**ZMO1113, FAD-dependent pyridine nucleotide-disulfide oxidoreductase, Zymomonas mobilis**

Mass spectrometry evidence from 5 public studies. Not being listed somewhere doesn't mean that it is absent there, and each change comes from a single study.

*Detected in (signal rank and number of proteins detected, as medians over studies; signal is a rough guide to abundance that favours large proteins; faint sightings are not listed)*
cultured cells: rank 140 of 1500 (5 studies, 76 to 180)

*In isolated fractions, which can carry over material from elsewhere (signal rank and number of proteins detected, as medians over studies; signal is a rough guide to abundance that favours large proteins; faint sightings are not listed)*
cultured cells, culture medium: rank 160 of 1200 (1 study)

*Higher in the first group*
oxygen exposure for 15 min vs anaerobic time zero [Zymomonas mobilis ZM4 cultures in minimal glucose medium]: 2.1x (n=3)
oxygen exposure for 30 min vs anaerobic time zero [Zymomonas mobilis ZM4 cultures in minimal glucose medium]: 2.6x (n=3)
oxygen exposure for 60 min vs anaerobic time zero [Zymomonas mobilis ZM4 cultures in minimal glucose medium]: 2.8x (n=3)
oxygen exposure for 120 min vs anaerobic time zero [Zymomonas mobilis ZM4 cultures in minimal glucose medium]: 3.2x (n=3)
cellobiose-adapted growth vs glucose growth [cell pellets of Zymomonas mobilis ZM4 expressing Caulobacter crescentus glycosyl hydrolase GH3]: 2.1x (n=3)
sucrose-adapted growth vs glucose growth [cell pellets of Zymomonas mobilis ZM4 expressing Caulobacter crescentus glycosyl hydrolase GH3]: 1.5x (n=3)
cellobiose-adapted growth vs glucose growth [extracellular fraction (culture supernatant) of Zymomonas mobilis ZM4 expressing Caulobacter crescentus glycosyl hydrolase GH3]: 3.4x (n=3)
aerobic vs anaerobic growth, rich medium, growth phase [Zymomonas mobilis ZM4 cells grown in rich medium with glucose]: 5.3x (n=3)
aerobic vs anaerobic growth, rich medium, stationary phase [Zymomonas mobilis ZM4 cells grown in rich medium with glucose]: 3.4x (n=3)
6 h vs first sample during ammonium-limited shift to N2 fixation [anaerobic minimal-medium cultures of Zymomonas mobilis ZM4 grown on glucose]: 2.5x (n=3)

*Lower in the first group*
minimal vs rich medium, anaerobic, stationary phase [Zymomonas mobilis ZM4 cells grown in minimal medium with glucose vs Zymomonas mobilis ZM4 cells grown in rich medium with glucose]: 1.5x (n=3)
0.15 M isobutanol vs untreated minimal medium [Zymomonas mobilis ZM4 cultures grown anaerobically]: 2.2x (n=4)